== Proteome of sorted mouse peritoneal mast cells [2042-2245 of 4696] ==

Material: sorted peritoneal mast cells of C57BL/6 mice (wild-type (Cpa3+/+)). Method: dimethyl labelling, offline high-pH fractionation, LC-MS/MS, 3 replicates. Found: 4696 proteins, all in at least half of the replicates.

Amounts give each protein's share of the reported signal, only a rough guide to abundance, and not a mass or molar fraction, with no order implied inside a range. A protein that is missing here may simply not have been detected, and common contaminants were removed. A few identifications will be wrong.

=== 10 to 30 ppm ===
Aamp Angio-associated migratory cell protein
Abcd3 ATP-binding cassette sub-family D member 3
Acss1 Acetyl-coenzyme A synthetase 2-like, mitochondrial
Actr10 Actin-related protein 10
Adap1 ArfGAP with dual PH domains 1
Agfg1 Arf-GAP domain and FG repeat-containing protein 1
Ahctf1 Protein ELYS
Alad Delta-aminolevulinic acid dehydratase
Ank1 Ankyrin-1
Ap1g2 AP-1 complex subunit gamma-like 2
Ap3m1 AP-3 complex subunit mu-1
Apoa4 Apolipoprotein A-IV
Arhgap18 Rho GTPase-activating protein 18
Arhgef7 Rho guanine nucleotide exchange factor 7
Arpp19 cAMP-regulated phosphoprotein 19
Asrgl1 Isoaspartyl peptidase/L-asparaginase
Atp13a1 Endoplasmic reticulum transmembrane helix translocase
Atp2a1 Sarcoplasmic/endoplasmic reticulum calcium ATPase 1
Atrx Transcriptional regulator ATRX
Atxn10 Ataxin-10
Baiap2 BAR/IMD domain-containing adapter protein 2
Bid BH3-interacting domain death agonist
Bphl Serine hydrolase BPHL
Card11 Caspase recruitment domain-containing protein 11
Cars1 Cysteine--tRNA ligase, cytoplasmic
Cbx1 Chromobox protein homolog 1
Ccz1 Vacuolar fusion protein CCZ1 homolog
Cd2ap CD2-associated protein
Cd300lg CMRF35-like molecule 9
Cd5l CD5 antigen-like
Cd68 Macrosialin
Cdc16 Cell division cycle protein 16 homolog
Cenpv Centromere protein V
Cggbp1 CGG triplet repeat-binding protein 1
Clptm1 Putative lipid scramblase CLPTM1
Cmc4 Cx9C motif-containing protein 4
Col1a1 Collagen alpha-1(I) chain
Coq6 Ubiquinone biosynthesis monooxygenase COQ6, mitochondrial
Cpsf7 Cleavage and polyadenylation specificity factor subunit 7
Crkl Crk-like protein
Crocc Rootletin
Ctbp2 C-terminal-binding protein 2
Ctsc Dipeptidyl peptidase 1
Cybc1 Cytochrome b-245 chaperone 1
Cyp2d22 Cytochrome P450
Cyp4f3 Cytochrome P450 4F3
Dctn3 Dynactin subunit 3
Dffa DNA fragmentation factor subunit alpha
Dhrs4 Dehydrogenase/reductase SDR family member 4
Dnaja3 DnaJ homolog subfamily A member 3, mitochondrial
Dnajb4 DnaJ homolog subfamily B member 4
Dnajc7 DnaJ homolog subfamily C member 7
Dpm1 Dolichol-phosphate mannosyltransferase subunit 1
Dpy30 Protein dpy-30 homolog
Drg2 Developmentally-regulated GTP-binding protein 2
Ebna1bp2 Probable rRNA-processing protein EBP2
Edc4 Enhancer of mRNA-decapping protein 4
Elmo2 Engulfment and cell motility protein 2
Elp1 Elongator complex protein 1
Emc1 ER membrane protein complex subunit 1
Entpd1 Ectonucleoside triphosphate diphosphohydrolase 1
Epb41 Protein 4.1
Evi2b Protein EVI2B
Exoc8 Exocyst complex component 8
Fbxo22 F-box only protein 22
Frmd4a FERM domain-containing protein 4A
Fv4 MLV-related proviral Env polyprotein
Gak Cyclin-G-associated kinase
Galns N-acetylgalactosamine-6-sulfatase
Galnt7 N-acetylgalactosaminyltransferase 7
Gbp9 Guanylate-binding protein 9
Ghitm Growth hormone-inducible transmembrane protein
Gimap8 GTPase IMAP family member 8
Gk Glycerol kinase
Glrx Glutaredoxin-1
Gmfb Glia maturation factor beta
Gnai1 Guanine nucleotide-binding protein G(i) subunit alpha-1
Gng12 Guanine nucleotide-binding protein G(I)/G(S)/G(O) subunit gamma-12
Gnl3 Guanine nucleotide-binding protein-like 3
Golga5 Golgin subfamily A member 5
Gtf2f2 General transcription factor IIF subunit 2
Hmox1 Heme oxygenase 1
Hnrnph2 Heterogeneous nuclear ribonucleoprotein H2
Hpf1 Histone PARylation factor 1
Htatip2 Protein HTATIP2
Idi1 Isopentenyl-diphosphate Delta-isomerase 1
Igbp1 Immunoglobulin-binding protein 1
Igtp Immunity-related GTPase family M protein 3
Ikzf3 Zinc finger protein Aiolos
Isoc1 Isochorismatase domain-containing protein 1
Itpa Inosine triphosphate pyrophosphatase
Iws1 Protein IWS1 homolog
Jpt2 Jupiter microtubule associated homolog 2
Khnyn Protein KHNYN
Kif1c/Kif1a/Kif1b Kinesin-like protein KIF1C
Kpna3 Importin subunit alpha-4
Lactb Serine beta-lactamase-like protein LACTB, mitochondrial
Lemd2 LEM domain-containing protein 2
Lsg1 Large subunit GTPase 1 homolog
Lsm4 U6 snRNA-associated Sm-like protein LSm4
Map3k20 Mitogen-activated protein kinase kinase kinase 20
Mapkapk2 MAP kinase-activated protein kinase 2
Mboat7 Membrane-bound acylglycerophosphatidylinositol O-acyltransferase MBOAT7
Mcm4 DNA replication licensing factor MCM4
Mcrip1 Mapk-regulated corepressor-interacting protein 1
Mcur1 Mitochondrial calcium uniporter regulator 1
Mdp1 Magnesium-dependent phosphatase 1
Mfsd6 Major facilitator superfamily domain-containing protein 6
Mia2 Melanoma inhibitory activity protein 2
Micu2 Calcium uptake protein 2, mitochondrial
Mob4 MOB-like protein phocein
Mrc1 Macrophage mannose receptor 1
Mtatp8 ATP synthase F(0) complex subunit 8
Myh8 Myosin-8
Mzb1 Marginal zone B- and B1-cell-specific protein
Naaa N-acylethanolamine-hydrolyzing acid amidase
Naxd ATP-dependent (S)-NAD(P)H-hydrate dehydratase
Ndrg1 Protein NDRG1
Ndufb11 NADH dehydrogenase [ubiquinone] 1 beta subcomplex subunit 11, mitochondrial
Ndufs8 NADH dehydrogenase [ubiquinone] iron-sulfur protein 8, mitochondrial
Nek9 Serine/threonine-protein kinase Nek9
Nfs1 Cysteine desulfurase
Nras GTPase NRas
Nrbp1 Nuclear receptor-binding protein
Nudt2 Bis(5'-nucleosyl)-tetraphosphatase [asymmetrical]
Nup107 Nuclear pore complex protein Nup107
Nup54 Nuclear pore complex protein Nup54
Nup62 Nuclear pore glycoprotein p62
Nup85 Nuclear pore complex protein Nup85
Oga Protein O-GlcNAcase
Optn Optineurin
P2rx1 P2X purinoceptor 1
Pabpn1 Polyadenylate-binding protein 2
Parn Poly(A)-specific ribonuclease PARN
Pcbd1 Pterin-4-alpha-carbinolamine dehydratase
Pcyt1a Choline-phosphate cytidylyltransferase A
Pdcl3 Phosducin-like protein 3
Pdlim2 PDZ and LIM domain protein 2
Pecam1 Platelet endothelial cell adhesion molecule
Pfdn5 Prefoldin subunit 5
Pip4k2b Phosphatidylinositol 5-phosphate 4-kinase type-2 beta
Pip4p1 Type 1 phosphatidylinositol 4,5-bisphosphate 4-phosphatase
Pirb Paired immunoglobulin-like receptor B
Pkn1 Serine/threonine-protein kinase N1
Plrg1 Pleiotropic regulator 1
Polr2c DNA-directed RNA polymerase II subunit RPB3
Pon3 Serum paraoxonase/lactonase 3
Ppfibp2 Liprin-beta-2
Ppp2r5d Serine/threonine-protein phosphatase 2A 56 kDa regulatory subunit
Ppp4r1 Serine/threonine-protein phosphatase 4 regulatory subunit 1
Ppp4r3a Serine/threonine-protein phosphatase 4 regulatory subunit 3A
Ppt1 Palmitoyl-protein thioesterase 1
Preb Guanine nucleotide-exchange factor SEC12
Psmd14 26S proteasome non-ATPase regulatory subunit 14
Ptpre Receptor-type tyrosine-protein phosphatase epsilon
Purb Transcriptional regulator protein Pur-beta
Rab9a Ras-related protein Rab-9A
Rai14 Ankycorbin
Rdh11 Retinol dehydrogenase 11
Rexo2 Oligoribonuclease, mitochondrial
Ripk3 Receptor-interacting serine/threonine-protein kinase 3
Ripor2 Rho family-interacting cell polarization regulator 2
Rp2 Protein XRP2
Rpl29 Large ribosomal subunit protein eL29
Rrp15 RRP15-like protein
S100a11 Protein S100-A11
Sec16a Protein transport protein Sec16A
Selenos Selenoprotein S
Sf3a2 Splicing factor 3A subunit 2
Slc9a6 Sodium/hydrogen exchanger 6
Snx27 Sorting nexin-27
Spcs1 Signal peptidase complex subunit 1
Srgap2 SLIT-ROBO Rho GTPase-activating protein 2
Srp68 Signal recognition particle subunit SRP68
Ssr4 Translocon-associated protein subunit delta
Stx8 Syntaxin-8
Tbc1d1 TBC1 domain family member 1
Tbc1d5 TBC1 domain family member 5
Tfam Transcription factor A, mitochondrial
Tha1 L-threonine aldolase
Timd4 T-cell immunoglobulin and mucin domain-containing protein 4
Tm9sf4 Transmembrane 9 superfamily member 4
Tmed2 Transmembrane emp24 domain-containing protein 2
Tmt1a Methyltransferase like 7A1
Tnks1bp1 182 kDa tankyrase-1-binding protein
Tom1 Target of Myb1 membrane trafficking protein
Tpp1 Tripeptidyl-peptidase 1
Traf3ip3 TRAF3-interacting JNK-activating modulator
Trim65 E3 ubiquitin-protein ligase TRIM65
Trmt112 Multifunctional methyltransferase subunit TRM112-like protein
Txlna Alpha-taxilin
U2af1/U2af1l4 Splicing factor U2AF 35 kDa subunit
U2surp U2 snRNP-associated SURP motif-containing protein
Ube2k Ubiquitin-conjugating enzyme E2 K
Ubxn7 UBX domain-containing protein 7
Ufl1 E3 UFM1-protein ligase 1
Ugdh UDP-glucose 6-dehydrogenase
Utrn Utrophin
Vps25 Vacuolar protein-sorting-associated protein 25
Vps4b Vacuolar protein sorting-associated protein 4B
Wdr18 WD repeat-containing protein 18
Xrcc5 X-ray repair cross-complementing protein 5
Znf207 BUB3-interacting and GLEBS motif-containing protein ZNF207
Znf638 Zinc finger protein 638